# DNA replication ATP-dependent helicase/nuclease DNA2 (Dna2) in Rattus norvegicus

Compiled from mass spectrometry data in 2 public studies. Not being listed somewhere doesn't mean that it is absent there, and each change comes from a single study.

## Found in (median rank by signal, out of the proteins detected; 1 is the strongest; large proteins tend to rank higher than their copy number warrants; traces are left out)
heart primordium	no. 3100 of 7200 (1 study)
primitive heart tube	no. 3300 of 7100 (1 study)
INS-1E cells	no. 7000 of 10000 (1 study)